# Usp33, Ubiquitin carboxyl-terminal hydrolase 33 in Mus musculus

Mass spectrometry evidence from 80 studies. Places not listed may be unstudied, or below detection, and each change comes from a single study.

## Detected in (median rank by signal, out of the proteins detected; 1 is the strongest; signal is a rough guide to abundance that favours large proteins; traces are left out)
• bone marrow monocytes | #1400 of 4200 (1 study)
• NSC-34 cells | #2100 of 6300 (1 study)
• pancreas | #2700 of 7900 (1 study)
• N9 microglia | #2400 of 6300 (1 study)
• brain endothelial cells | #2300 of 5500 (1 study)
• cortical astrocytes | #2800 of 6500 (1 study)
• mini-oocytes | #2700 of 6000 (1 study)
• blastocyst | #2500 of 5100 (2 studies, 2400 to 2600)
• cortical neurons | #3100 of 7300 (2 studies, 1300 to 4900)
• colon epithelial cells | #3000 of 6800 (3 studies, 2800 to 3800)
• MH22a cells | #3000 of 6300 (1 study)
• morula | #2500 of 4300 (2 studies, 2100 to 2900)
• brown adipose tissue | #3000 of 6300 (2 studies, 3000 to 3100)
• hepatocytes | #3300 of 7100 (2 studies, 3100 to 3400)
• colon epithelium (Mus musculus with Citrobacter rodentium) | #3200 of 6300 (1 study)
• cultured hippocampal neurons | #2700 of 4400 (1 study)
• lung adenocarcinoma cells | #3000 of 5500 (1 study)
• pancreatic cancer cells | #3500 of 7100 (1 study)
• subcutaneous adipose tissue | #4000 of 8700 (1 study)
• ML-1 cells | #3700 of 7000 (1 study)
• striatum | #4400 of 8800 (1 study)
• visceral adipose tissue | #4400 of 8700 (1 study)
• E0771 cells | #3700 of 6000 (1 study)
• liver | #4000 of 6700 (16 studies, middle half 3600 to 4200)
• kidney tubules | #3800 of 6100 (2 studies, 3500 to 4100)
• embryonic stem cells | #4300 of 7200 (3 studies, 3900 to 4700)
• embryonic fibroblasts | #4700 of 8300 (4 studies, 3400 to 5100)
• intestinal epithelial cells | #4500 of 7300 (1 study)
• hippocampus | #4900 of 8400 (1 study)
• retina | #4600 of 7300 (1 study)
• IMG microglial cells | #5100 of 8300 (1 study)
• thalamus | #5300 of 8800 (1 study)
• CD4+ T cells | #4800 of 7100 (1 study)
• cerebral cortex | #5000 of 7600 (2 studies, 4600 to 5300)
• brain | #5300 of 8300 (5 studies, 2500 to 6500)
• primary neurons | #5800 of 9200 (1 study)
• glomeruli | #6000 of 9700 (1 study)
• lung | #5700 of 8300 (2 studies, 4700 to 6600)
• hepatoma cells | #5800 of 8600 (1 study)
• spinal cord macrophages | #5700 of 8400 (1 study)
• kidney | #6500 of 11000 (1 study)

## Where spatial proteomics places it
• endoplasmic reticulum and golgi apparatus (UniProt gives cytoplasm and perinuclear region) | E14TG2a cells

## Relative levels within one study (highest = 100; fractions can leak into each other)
• blastocyst 100, morula 69, 8-cell embryo 50, MII oocytes 29, down to late 1-cell embryo 23

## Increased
• mouse oocytes and preimplantation embryos; 8-cell embryo vs 4-cell embryo: 1.8-fold (n=3)
• primary B cells from mouse lymph nodes, activated in culture; LPS + IL-4 stimulation vs naive: quantified only in LPS + IL-4 (n=3)
• primary B cells from mouse lymph nodes; activated vs naive: 2.6-fold (n=3)
• CD19+ B cells sorted from lymph nodes of adult C57BL/6 mice; LPS and IL-4 (24 h) vs naive: 5.8-fold (n=3)
• B cells purified from lymph nodes of adult C57BL/6 mice; anti-CD40 + IL-4 (40 h) vs naive: 4.3-fold (n=3)
• B cells purified from lymph nodes of adult C57BL/6 mice; anti-IgM (40 h) vs naive: 4.3-fold (n=3)
• B cells purified from lymph nodes of adult C57BL/6 mice; anti-IgM + anti-CD40 (40 h) vs naive: 4.9-fold (n=3)
• B cells purified from lymph nodes of adult C57BL/6 mice; anti-IgM + anti-CD40 + IL-4 (40 h) vs naive: 4.5-fold (n=3)
• B cells purified from lymph nodes of adult C57BL/6 mice; anti-IgM + IL-4 (40 h) vs naive: 5-fold (n=3)
• blastocysts from C57BL/6J female x PWK/PhJ male mice, cultured in vitro from 8-cell embryos vs full-grown oocytes of C57BL/6J female mice; blastocyst vs full-grown oocyte: quantified only in Blastocyst (n=2)
• bone marrow-derived macrophages differentiated in vitro with M-CSF from C57BL/6J mice; LPS (10 ng/ml, 24 h) vs untreated: 3.2-fold (n=4)
• primary CD4+ T cells from mice transduced with an empty vector; CD3/CD28 activation for 24 h vs non-stimulated, empty vector: 1.7-fold (n=4)
• primary CD4+ T cells from mice transduced with an empty vector; CD3/CD28 activation for 48 h vs non-stimulated, empty vector: 2.2-fold (n=4)
• CD8+ T cells from wild-type mice; CD3/CD28 stimulation for 48 h vs not stimulated, Foxk1 knockout: 2.7-fold (n=4)
• EpCAM+ colonic epithelial cells sorted from distal colon of C57BL/6 mice; wild-type C. rodentium-attached cells (6 dpi) vs uninfected: 1.4-fold (n=3)
• EpCAM+ colonic epithelial cells sorted from distal colon of C57BL/6 mice; CRM12 C. rodentium-attached cells (6 dpi) vs uninfected: 1.4-fold (n=3)
• mouse Hepa1-6 hepatoma cells; 6-AN/Cys@ZIF-8 (24 h) vs untreated: 1.7-fold (n=4)
• intestinal epithelial cells isolated from the colon of mice; wild-type Citrobacter rodentium infection vs uninfected: 1.3-fold (n=2)
• Lin-negative leukemia stem cells sorted from spleens of leukemic mice; Slc6a6 (TauT) knockout vs wild type: 1.9-fold (n=5)
• oocyte-like cells (mini-oocytes) induced in culture from mouse embryonic stem cells vs fully grown oocytes collected from ovaries of mice; 4F mini-oocytes (day 21) vs in vivo fully grown oocytes: 1.8-fold (n=3)
• RAW264.7-Dox-Cas9 mouse macrophage cells with Cas9 induced by doxycycline; Psmb7 knockout vs ROSA control knockout, both stimulated with LPS: 2.5-fold (n=3)
• sorted male germ cells from mouse testis; early pachytene vs zygotene spermatocytes: 1.7-fold (n=3)

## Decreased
• primary B cells from mouse lymph nodes, activated in culture; rapamycin vs no rapamycin, both with anti-IgM + anti-CD40 + IL-4: quantified only in IgM+CD40+IL-4 (n=3)
• C2C12 mouse myotubes; T-cadherin siRNA vs control siRNA: 1.6-fold (n=4)
• mouse embryonic fibroblasts and early iPSC colonies during reprogramming with Yamanaka factors; day 3 vs day 0 of reprogramming, wild-type: 3-fold (n=3)
• mouse embryonic fibroblasts with non-phosphorylatable eIF2α (S51A, A/A); 200 nM halofuginone (5 h) vs untreated, in eIF2α A/A cells: 1.5-fold (n=2)
• livers of adult female mice after 24 h fasting; hepatocyte Tsc1 knockout with RagA GTP vs wild type: 1.5-fold (n=4)
• right ventricle of mice; Pkp2 conditional knockout vs control: 1.4-fold (n=5)

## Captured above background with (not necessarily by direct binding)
• anti-HA lysosome immunoprecipitates from mouse Neuro-2a neuroblastoma cells; TMEM192-3xHA anti-HA LysoIP vs untagged background, cells without human APOE: 6.8-fold (n=3)